# DEN-induced mouse liver tumor versus adjacent nontumor liver: mitochondria-enriched fraction proteome (1 to 479 of 959)

C3H/HeJ mice were injected once with diethylnitrosamine (DEN) at two weeks of age, and tumors and surrounding nontumor liver were dissected separately at about 27 weeks. Mitochondria-enriched fractions from each tissue were compared by label-free mass spectrometry. Using nontumor tissue from the same DEN-treated animals separates tumor-intrinsic changes from effects of carcinogen exposure.

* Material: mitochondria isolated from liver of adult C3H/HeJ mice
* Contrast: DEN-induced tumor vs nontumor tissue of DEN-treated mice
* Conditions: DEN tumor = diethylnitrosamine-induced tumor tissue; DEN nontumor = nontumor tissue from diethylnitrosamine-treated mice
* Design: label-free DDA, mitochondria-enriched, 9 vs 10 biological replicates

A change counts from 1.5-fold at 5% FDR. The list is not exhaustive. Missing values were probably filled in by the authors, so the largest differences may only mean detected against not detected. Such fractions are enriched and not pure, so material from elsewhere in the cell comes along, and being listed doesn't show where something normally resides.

Of 2185 proteins compared, 517 were higher and 442 lower in “DEN tumor” than in “DEN nontumor”.

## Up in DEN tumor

| gene name | fold |
| --- | --- |
| Aldh18a1 | 25-fold |
| Plod1 | 23-fold |
| Abcd2 | 22-fold |
| Cyp2a4 | 19-fold |
| Akr1c18 | 19-fold |
| Apoa4 | 16-fold |
| Tspan8 | 16-fold |
| Ifi27l2b | 14-fold |
| Dhrs9 | 13-fold |
| Golm1 | 13-fold |
| Pck2 | 13-fold |
| Srp14 | 12-fold |
| Atp6v1e1 | 11-fold |
| Poglut3 | 11-fold |
| Sptlc1 | 11-fold |
| Sqle | 10-fold |
| Sparc | 9.7-fold |
| Lamtor3 | 9.6-fold |
| Ly6d | 9.4-fold |
| Mthfd1l | 9.1-fold |
| Fkbp11 | 9-fold |
| Pygb | 9-fold |
| Apcs | 8.6-fold |
| Nsdhl | 8.5-fold |
| Ube2g2 | 8.2-fold |
| Hao2 | 7.6-fold |
| Serbp1 | 7.6-fold |
| Ces2e | 7.6-fold |
| Hgfac | 7.3-fold |
| Rcn2 | 7.3-fold |
| Plxnb1 | 7.1-fold |
| Dnajc10 | 7-fold |
| Igfbp2 | 7-fold |
| Agr2 | 7-fold |
| Fabp5 | 7-fold |
| Vnn3 | 6.9-fold |
| Eif3g | 6.9-fold |
| Hdlbp | 6.8-fold |
| Nucb2 | 6.7-fold |
| Afp | 6.7-fold |
| Abhd12 | 6.6-fold |
| Fdft1 | 6.3-fold |
| Cyp2b9 | 6.2-fold |
| Fndc3b | 5.9-fold |
| Plod3 | 5.8-fold |
| App | 5.7-fold |
| Larp1 | 5.7-fold |
| Igfbp1 | 5.7-fold |
| C1sa | 5.7-fold |
| Lss | 5.6-fold |
| Crtap | 5.5-fold |
| Hyi | 5.4-fold |
| Tor1b | 5.4-fold |
| Kng1 | 5.4-fold |
| Ces2c | 5.4-fold |
| G6pdx | 5.4-fold |
| Mov10 | 5.3-fold |
| Abhd1 | 5.3-fold |
| Lpl | 5.3-fold |
| Sec22b | 5.3-fold |
| Itih2 | 5.2-fold |
| Osbpl3 | 5.2-fold |
| Nceh1 | 5.2-fold |
| Ube2j1 | 5.1-fold |
| Msmo1 | 5.1-fold |
| Ambp | 5.1-fold |
| St6gal1 | 5.1-fold |
| Minpp1 | 5.1-fold |
| Serpina6 | 5-fold |
| Apoa1 | 5-fold |
| Poglut1 | 5-fold |
| Prdx4 | 4.9-fold |
| Serpina3n | 4.8-fold |
| Pdia6 | 4.7-fold |
| Cp | 4.6-fold |
| Afm | 4.6-fold |
| Cgn | 4.6-fold |
| Fads2 | 4.5-fold |
| Larp4 | 4.5-fold |
| Prg4 | 4.5-fold |
| Serpina12 | 4.5-fold |
| Mst1 | 4.5-fold |
| Gpaa1 | 4.4-fold |
| Pecam1 | 4.4-fold |
| Cyp51a1 | 4.4-fold |
| C4bpa | 4.4-fold |
| Dipk2a | 4.4-fold |
| Alb | 4.3-fold |
| Scfd1 | 4.3-fold |
| Acsl5 | 4.3-fold |
| Fkbp8 | 4.3-fold |
| Gls | 4.3-fold |
| Hnrnpa3 | 4.3-fold |
| Srp68 | 4.2-fold |
| Stx5 | 4.2-fold |
| Cdh1 | 4.1-fold |
| Poglut2 | 4.1-fold |
| Golga2 | 4.1-fold |
| Uso1 | 4.1-fold |
| F11 | 4-fold |
| Golga5 | 4-fold |
| Col18a1 | 4-fold |
| Fads1 | 4-fold |
| Cope | 3.9-fold |
| Tf | 3.9-fold |
| Dhcr7 | 3.9-fold |
| Ufm1 | 3.9-fold |
| Dnajb9 | 3.9-fold |
| Ahsg | 3.9-fold |
| Rdh11 | 3.8-fold |
| G3bp1 | 3.8-fold |
| Hnrnpm | 3.8-fold |
| Vim | 3.8-fold |
| Eef1b | 3.8-fold |
| Selenos | 3.7-fold |
| Ermp1 | 3.7-fold |
| Fetub | 3.7-fold |
| Dhrs13 | 3.7-fold |
| Fn1 | 3.6-fold |
| Serpina1b | 3.6-fold |
| H2-Q10 | 3.6-fold |
| Abhd2 | 3.6-fold |
| Pglyrp2 | 3.5-fold |
| Sec23a | 3.5-fold |
| Tm9sf2 | 3.5-fold |
| Ddx5 | 3.5-fold |
| Srp19 | 3.5-fold |
| Pura | 3.5-fold |
| F13b | 3.5-fold |
| Anpep | 3.4-fold |
| Gorasp2 | 3.4-fold |
| Fabp4 | 3.4-fold |
| Copz1 | 3.4-fold |
| Ufl1 | 3.4-fold |
| Fgb | 3.4-fold |
| Bpnt2 | 3.4-fold |
| Fga | 3.3-fold |
| Slc25a4 | 3.3-fold |
| Angptl3 | 3.2-fold |
| Cfb | 3.2-fold |
| Ero1a | 3.2-fold |
| Srp54 | 3.2-fold |
| Apom | 3.2-fold |
| Txndc12 | 3.2-fold |
| Cfi | 3.2-fold |
| C5 | 3.2-fold |
| Coro1a | 3.2-fold |
| Man1b1 | 3.2-fold |
| Lrpap1 | 3.2-fold |
| Tomm70 | 3.1-fold |
| P3h1 | 3.1-fold |
| Ybx3 | 3.1-fold |
| Arl6ip5 | 3.1-fold |
| Hsd17b13 | 3.1-fold |
| Elavl1 | 3.1-fold |
| Idi1 | 3.1-fold |
| Tmx1 | 3.1-fold |
| Cpb2 | 3.1-fold |
| Apof | 3-fold |
| Lmf2 | 3-fold |
| Ggcx | 3-fold |
| Kcp | 3-fold |
| Rbp1 | 3-fold |
| Manf | 2.9-fold |
| Fam3c | 2.9-fold |
| Tbrg4 | 2.9-fold |
| Acot9 | 2.9-fold |
| Lrrc59 | 2.9-fold |
| F5 | 2.9-fold |
| Odr4 | 2.9-fold |
| Acbd3 | 2.9-fold |
| Agt | 2.9-fold |
| Dnajc3 | 2.9-fold |
| Oas1a | 2.9-fold |
| Gosr2 | 2.8-fold |
| Serpind1 | 2.8-fold |
| Glce | 2.8-fold |
| Rrbp1 | 2.8-fold |
| Pabpc1 | 2.8-fold |
| Hspa13 | 2.8-fold |
| Tamm41 | 2.8-fold |
| Acnat2 | 2.8-fold |
| Serpina3m | 2.8-fold |
| Stt3a | 2.8-fold |
| Mgat1 | 2.8-fold |
| Edem3 | 2.8-fold |
| Mpeg1 | 2.8-fold |
| Sdf2l1 | 2.7-fold |
| Tecr | 2.7-fold |
| Tmem176b | 2.7-fold |
| P4hb | 2.7-fold |
| Eppk1 | 2.7-fold |
| Ndrg1 | 2.7-fold |
| Hspa5 | 2.7-fold |
| Serpina1a | 2.7-fold |
| Pex13 | 2.7-fold |
| Pzp | 2.7-fold |
| Uggt1 | 2.7-fold |
| Ubxn4 | 2.7-fold |
| Mydgf | 2.7-fold |
| Fgg | 2.6-fold |
| Hnrnpab | 2.6-fold |
| Prkcsh | 2.6-fold |
| Spcs1 | 2.6-fold |
| Rpl22l1 | 2.6-fold |
| Ptbp3 | 2.6-fold |
| Abcg5 | 2.6-fold |
| Gc | 2.6-fold |
| Agpat3 | 2.6-fold |
| Man1a1 | 2.6-fold |
| Prxl2a | 2.6-fold |
| Copg1 | 2.6-fold |
| Pex6 | 2.6-fold |
| Acsl4 | 2.6-fold |
| Pdia4 | 2.6-fold |
| Fmr1 | 2.6-fold |
| Pex1 | 2.6-fold |
| Nenf | 2.6-fold |
| Glg1 | 2.5-fold |
| Cyp39a1 | 2.5-fold |
| Lman1 | 2.5-fold |
| Tm9sf4 | 2.5-fold |
| Slc25a46 | 2.5-fold |
| Hnrnpk | 2.5-fold |
| Hsd17b2 | 2.5-fold |
| Btf3l4 | 2.5-fold |
| Ufsp2 | 2.5-fold |
| Plin3 | 2.5-fold |
| Ergic1 | 2.5-fold |
| Lclat1 | 2.5-fold |
| Sccpdh | 2.5-fold |
| Hp | 2.5-fold |
| Lpgat1 | 2.5-fold |
| Sec24a | 2.5-fold |
| Txndc5 | 2.5-fold |
| H6pd | 2.5-fold |
| Mtdh | 2.5-fold |
| Hm13 | 2.5-fold |
| Snd1 | 2.5-fold |
| F2 | 2.5-fold |

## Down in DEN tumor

| gene | fold |
| --- | --- |
| Mup17 | 31-fold |
| Hspa1b | 15-fold |
| Mup1 | 14-fold |
| Cyp2c37 | 13-fold |
| Cyp2c50 | 13-fold |
| Oat | 12-fold |
| Slco2b1 | 11-fold |
| Cyp2c29 | 9.9-fold |
| Glul | 9.8-fold |
| Dcn | 9.3-fold |
| Prodh | 8.9-fold |
| Hsd3b5 | 8.8-fold |
| Cyp46a1 | 8.1-fold |
| Coa5 | 8-fold |
| Ccs | 7.9-fold |
| Cyp1a2 | 7.5-fold |
| Gnmt | 7.5-fold |
| Phlda1 | 7.2-fold |
| Slco1a1 | 7.2-fold |
| Slc22a7 | 6.4-fold |
| Acsm2 | 6.4-fold |
| Cyp7a1 | 6.3-fold |
| Acot1 | 6.2-fold |
| Slco1b2 | 5.9-fold |
| Gpx1 | 5.6-fold |
| Nat8 | 5.4-fold |
| Acss3 | 5.3-fold |
| Cyp7b1 | 5.3-fold |
| Cyp2c54 | 5.3-fold |
| Ndrg2 | 5.2-fold |
| Gas2 | 5.1-fold |
| Gsta1 | 5.1-fold |
| Ggt5 | 4.9-fold |
| Mrps12 | 4.8-fold |
| Cyp27a1 | 4.8-fold |
| Dpyd | 4.7-fold |
| Clec4f | 4.7-fold |
| Cyp2e1 | 4.7-fold |
| Atp11c | 4.6-fold |
| Hpd | 4.6-fold |
| Slc6a12 | 4.6-fold |
| Bgn | 4.5-fold |
| Nat8f2 | 4.5-fold |
| Cyp4a12a | 4.4-fold |
| Sugct | 4.4-fold |
| Mup2 | 4.3-fold |
| Arpc1a | 4.3-fold |
| Ttc39c | 4.3-fold |
| Cyp2c40 | 4.3-fold |
| Inmt | 4.2-fold |
| Ttc36 | 4.2-fold |
| Cyp4f14 | 4.2-fold |
| Iqgap2 | 4.1-fold |
| Upb1 | 4.1-fold |
| Slc26a1 | 4.1-fold |
| Cyp4a10 | 4.1-fold |
| Suox | 4.1-fold |
| Bhmt | 4-fold |
| Rgn | 4-fold |
| Gsto1 | 4-fold |
| Fcn1 | 4-fold |
| Hgd | 4-fold |
| Ptprd | 4-fold |
| Steap3 | 4-fold |
| Aadat | 3.8-fold |
| Ruvbl2 | 3.8-fold |
| Pon1 | 3.8-fold |
| Ddah2 | 3.8-fold |
| Nat8f7 | 3.8-fold |
| Asl | 3.7-fold |
| Alas2 | 3.7-fold |
| Cyp2c39 | 3.7-fold |
| Tmem30a | 3.7-fold |
| Aldh1a1 | 3.7-fold |
| Acsm5 | 3.6-fold |
| Rexo2 | 3.6-fold |
| Cyp2a5 | 3.5-fold |
| Acsm1 | 3.5-fold |
| Ttyh2 | 3.5-fold |
| Nudt7 | 3.4-fold |
| Scrib | 3.4-fold |
| Cobll1 | 3.4-fold |
| Cyp4a14 | 3.4-fold |
| Slc22a19 | 3.4-fold |
| Cth | 3.3-fold |
| Akr1d1 | 3.3-fold |
| Ugdh | 3.3-fold |
| Ca5a | 3.3-fold |
| Slc25a25 | 3.3-fold |
| Urad | 3.2-fold |
| Cyp2d9 | 3.2-fold |
| Sec14l4 | 3.2-fold |
| Aox3 | 3.2-fold |
| Dhtkd1 | 3.2-fold |
| Cyp8b1 | 3.1-fold |
| Macrod1 | 3.1-fold |
| Enpep | 3.1-fold |
| Adh4 | 3.1-fold |
| Pbld2 | 3.1-fold |
| Ahcy | 3.1-fold |
| Dpp4 | 3.1-fold |
| Ass1 | 3.1-fold |
| Cdh2 | 3.1-fold |
| Farp2 | 3.1-fold |
| Tinagl1 | 3.1-fold |
| Slc25a21 | 3-fold |
| Keg1 | 3-fold |
| Egfr | 3-fold |
| Fcho2 | 3-fold |
| Cmbl | 3-fold |
| Ecm1 | 3-fold |
| Mup3 | 3-fold |
| Gmfb | 2.9-fold |
| Arf6 | 2.9-fold |
| Akr1c6 | 2.9-fold |
| Cd68 | 2.9-fold |
| Slc10a1 | 2.9-fold |
| Sec14l2 | 2.9-fold |
| Calm2 | 2.9-fold |
| Adhfe1 | 2.9-fold |
| Cyp4f3 | 2.8-fold |
| Pbld1 | 2.8-fold |
| Khk | 2.8-fold |
| Pi4ka | 2.8-fold |
| Ndufv3 | 2.8-fold |
| Fam234a | 2.8-fold |
| Asgr2 | 2.8-fold |
| Ldhd | 2.8-fold |
| Elob | 2.7-fold |
| Abcb6 | 2.7-fold |
| Myorg | 2.7-fold |
| Fdx1 | 2.7-fold |
| Dhdh | 2.7-fold |
| Asgr1 | 2.7-fold |
| Napsa | 2.7-fold |
| Atp1b3 | 2.7-fold |
| Col14a1 | 2.7-fold |
| Sephs2 | 2.7-fold |
| Rras2 | 2.7-fold |
| Sds | 2.7-fold |
| Baiap2 | 2.6-fold |
| Dbnl | 2.6-fold |
| Gm4952 | 2.6-fold |
| Cml1 | 2.6-fold |
| Agmat | 2.6-fold |
| Rdx | 2.6-fold |
| Steap4 | 2.6-fold |
| Tff2 | 2.6-fold |
| Dmgdh | 2.6-fold |
| Ftl1 | 2.5-fold |
| Ptgs1 | 2.5-fold |
| Mgst1 | 2.5-fold |
| Vnn1 | 2.5-fold |
| Cyp4v2 | 2.5-fold |
| Ces1e | 2.5-fold |
| Gstp1 | 2.5-fold |
| Gphn | 2.5-fold |
| Abat | 2.5-fold |
| Sardh | 2.5-fold |
| Bche | 2.5-fold |
| Dsc2 | 2.4-fold |
| Prdx6 | 2.4-fold |
| Pecr | 2.4-fold |
| Tns2 | 2.4-fold |
| Lypla1 | 2.4-fold |
| Mtss1 | 2.4-fold |
| Wdr91 | 2.4-fold |
| Cd1d1 | 2.4-fold |
| Ptprf | 2.4-fold |
| Aldh1l1 | 2.4-fold |
| Ces3b | 2.4-fold |
| Psmc2 | 2.4-fold |
| Llgl2 | 2.3-fold |
| Dag1 | 2.3-fold |
| Rsu1 | 2.3-fold |
| Ywhae | 2.3-fold |
| Abcb11 | 2.3-fold |
| Ca3 | 2.3-fold |
| Sord | 2.3-fold |
| Gsta3 | 2.3-fold |
| Mfn2 | 2.3-fold |
| Mpp6 | 2.3-fold |
| Ca14 | 2.2-fold |
| Pigr | 2.2-fold |
| Clic4 | 2.2-fold |
| Lin7a | 2.2-fold |
| Ndufs5 | 2.2-fold |
| Cttn | 2.2-fold |
| Actn4 | 2.2-fold |
| Fcgrt | 2.2-fold |
| Slc38a4 | 2.2-fold |
| Glyat | 2.2-fold |
| Gchfr | 2.2-fold |
| Nectin2 | 2.2-fold |
| Aass | 2.2-fold |
| Itsn1 | 2.2-fold |
| Eif1 | 2.2-fold |
| Cyp2j5 | 2.2-fold |
| Cps1 | 2.2-fold |
| Creg1 | 2.2-fold |
| Letmd1 | 2.2-fold |
| Alas1 | 2.2-fold |
| Arpc4 | 2.2-fold |
| Cbs | 2.2-fold |
| Hibadh | 2.2-fold |
| Pdlim1 | 2.1-fold |
| P01878 | 2.1-fold |
| Ndufa8 | 2.1-fold |
| Ndufv2 | 2.1-fold |
| Selenoo | 2.1-fold |
| Ccdc51 | 2.1-fold |
| Slc9a3r1 | 2.1-fold |
| Cpq | 2.1-fold |
| Pnpo | 2.1-fold |
| Ppm1k | 2.1-fold |
| Glrx | 2.1-fold |
| Calcrl | 2.1-fold |
| Fbp1 | 2.1-fold |
| Cox7c | 2.1-fold |
| Sod1 | 2.1-fold |
| Ndufs6 | 2.1-fold |
| Pebp1 | 2.1-fold |
| Gstm2 | 2.1-fold |
| Sod2 | 2.1-fold |
| Baat | 2.1-fold |
| Kyat3 | 2.1-fold |
| Ndufs7 | 2.1-fold |
| Bpnt1 | 2.1-fold |
| Comt | 2.1-fold |
| Ndufa7 | 2.1-fold |
| Coasy | 2-fold |
| Arpc2 | 2-fold |
| Abcb10 | 2-fold |
| Akr1a1 | 2-fold |
| Ndufb8 | 2-fold |
| Hsd3b7 | 2-fold |
| Fah | 2-fold |
| Ndufb11 | 2-fold |
| Galm | 2-fold |

Relative to nontumor liver, tumors show higher levels of P5C synthase (Aldh18a1), Plod1 and several cholesterol-synthesis enzymes (squalene monooxygenase, Cyp51a1, Nsdhl). Pericentral and detoxification proteins are lower, including glutamine synthetase, Cyp2c enzymes, Cyp7a1 and Cyp1a2. Lower decorin and higher SPARC point to a different stromal makeup in tumor tissue, and because the fractions are crude, non-mitochondrial proteins contribute to many of the differences.